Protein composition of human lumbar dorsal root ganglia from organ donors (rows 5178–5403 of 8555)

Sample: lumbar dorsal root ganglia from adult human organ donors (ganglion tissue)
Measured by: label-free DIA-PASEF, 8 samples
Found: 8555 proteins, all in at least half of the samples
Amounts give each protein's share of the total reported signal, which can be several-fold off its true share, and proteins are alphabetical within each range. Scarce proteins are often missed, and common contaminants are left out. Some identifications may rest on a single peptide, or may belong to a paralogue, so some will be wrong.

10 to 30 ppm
Symbol	Protein id
ABCD1	P33897
ACKR1	Q16570
ADGRG6	Q86SQ4
AHCTF1	Q8WYP5
ALG12	Q9BV10
ALG13	Q9NP73
ALG3	Q92685
ALOX15B	O15296
ANTXR1	Q9H6X2
ANXA9	O76027
AP4M1	O00189
APH1A	Q96BI3
APOC2	P02655
ARHGAP12	Q8IWW6
ASAP1	Q9ULH1
ASCC1	Q8N9N2
ATG2A	Q2TAZ0
ATP1A4	Q13733
B4GALNT1	Q00973
BCL6	P41182
BIRC6	Q9NR09
BLOC1S4	Q9NUP1
BOP1	Q14137
BTN2A1	Q7KYR7
C6orf47	O95873
CA14	Q9ULX7
CACNA2D2	Q9NY47
CALCOCO2	Q13137
CCDC86	Q9H6F5
CCZ1	P86791
CDC123	O75794
CDK6	Q00534
CFAP410	O43822
CHM	P24386
CHPF2	Q9P2E5
CHURC1	Q8WUH1
CIAO3	Q9H6Q4
CIP2A	Q8TCG1
CLCN3	P51790
COG1	Q8WTW3
COG6	Q9Y2V7
COL3A1	P02461
COL8A1	P27658
CPNE4	Q96A23
CRABP1	P29762
CRISPLD2	Q9H0B8
CRPPA	A4D126
CTDNEP1	O95476
CWC15	Q9P013
CXorf38	Q8TB03
DCAF1	Q9Y4B6
DCUN1D3	Q8IWE4
DDX10	Q13206
DDX27	Q96GQ7
DDX3Y	O15523
DDX41	Q9UJV9
DDX47	Q9H0S4
DENND1A	Q8TEH3
DHX38	Q92620
DKK3	Q9UBP4
DNAJC16	Q9Y2G8
DNMT1	P26358
DYM	Q7RTS9
ECM2	O94769
EHHADH	Q08426
EIF2D	P41214
EOGT	Q5NDL2
ERFL	A0A1W2PQ73
EVI2B	P34910
EXD2	Q9NVH0
FAM118B	Q9BPY3
FAM171A1	Q5VUB5
FAR1	Q8WVX9
FARS2	O95363
FILIP1	Q7Z7B0
FRMD4A	Q9P2Q2
FRMD6	Q96NE9
FUT8	Q9BYC5
GABBR1	Q9UBS5
GALNT1	Q10472
GALNT7	Q86SF2
GATAD2A	Q86YP4
GATAD2B	Q8WXI9
GOSR1	O95249
GPLD1	P80108
GPRC5B	Q9NZH0
GPT	P24298
GRB10	Q13322
GRWD1	Q9BQ67
GTF2A1	P52655
GTF3C3	Q9Y5Q9
GZMK	P49863
HEXIM1	O94992
HGH1	Q9BTY7
HSD17B7	P56937
IGF1R	P08069
IGLV7-46	A0A075B6I9
IKBKB	O14920
INPP5F	Q9Y2H2
IP6K1	Q92551
KATNA1	O75449
KCTD21	Q4G0X4
KDM1A	O60341
KIAA2013	Q8IYS2
KIFAP3	Q92845
KYAT1	Q16773
LIFR	P42702
LRRK1	Q38SD2
LUZP1	Q86V48
MAD1L1	Q9Y6D9
MAP3K15	Q6ZN16
MAP3K7	O43318
MAST1	Q9Y2H9
MAX	P61244
MB	P02144
MBD1	Q9UIS9
MGMT	P16455
MIDEAS	Q6PJG2
MIPOL1	Q8TD10
MLST8	Q9BVC4
MORC2	Q9Y6X9
MORF4L1	Q9UBU8
MRPL18	Q9H0U6
MRPL34	Q9BQ48
MRPL49	Q13405
MRPS30	Q9NP92
MTHFD2	P13995
MTMR10	Q9NXD2
MTMR14	Q8NCE2
MYO1G	B0I1T2
MYO9A	B2RTY4
NACC1	Q96RE7
NEU1	Q99519
NIPBL	Q6KC79
NMI	Q13287
NOTCH2	Q04721
NT5C3A	Q9H0P0
OTULINL	Q9NUU6
PAAF1	Q9BRP4
PAXBP1	Q9Y5B6
PDE4DIP	Q5VU43
PELP1	Q8IZL8
PHF6	Q8IWS0
PHKG2	P15735
PHLPP1	O60346
PKD2	Q13563
PLAAT3	P53816
PLBD1	Q6P4A8
PLXNA2	O75051
PPFIA3	O75145
PPIL4	Q8WUA2
PPM1K	Q8N3J5
PPP1R10	Q96QC0
PPP1R8	Q12972
PPP4R3A	Q6IN85
PPP6R2	O75170
PROZ	P22891
QSOX1	O00391
RABEPK	Q7Z6M1
RAP1GAP2	Q684P5
RAVER1	Q8IY67
RC3H2	Q9HBD1
RDH13	Q8NBN7
RGPD3	A6NKT7
RGS6	P49758
RIPK2	O43353
ROGDI	Q9GZN7
RPAP3	Q9H6T3
RPH3A	Q9Y2J0
RPL39	P62891
RPP30	P78346
RPS6KA4	O75676
RPS6KA6	Q9UK32
SASH1	O94885
SHANK2	Q9UPX8
SHC1	P29353
SLAIN2	Q9P270
SLC25A19	Q9HC21
SLC25A42	Q86VD7
SLC33A1	O00400
SLC66A3	Q8N755
SMAP	O00193
SMNDC1	O75940
SNX7	Q9UNH6
SPIN1	Q9Y657
STAT5B	P51692
STMN3	Q9NZ72
STRN4	Q9NRL3
STX1B	P61266
SUMF1	Q8NBK3
SVIL	O95425
SYMPK	Q92797
TBC1D7	Q9P0N9
TBL1X	O60907
TCF25	Q9BQ70
TCIRG1	Q13488
TEX2	Q8IWB9
TGFBR2	P37173
THUMPD3	Q9BV44
TLR3	O15455
TMEM209	Q96SK2
TMEM263	Q8WUH6
TOR4A	Q9NXH8
TPCN1	Q9ULQ1
TRIM16	O95361
TRIM38	O00635
TRIM46	Q7Z4K8
TRMT1	Q9NXH9
TRPV1	Q8NER1
TSR1	Q2NL82
TSSC4	Q9Y5U2
TTC19	Q6DKK2
UBE2G1	P62253
UCK2	Q9BZX2
USP25	Q9UHP3
USP9Y	O00507
UVRAG	Q9P2Y5
VRK1	Q99986
WDR12	Q9GZL7
WDR41	Q9HAD4
YIF1B	Q5BJH7
YIPF1	Q9Y548
YTHDF2	Q9Y5A9
YY1	P25490
ZHX2	Q9Y6X8
ZNRF2	Q8NHG8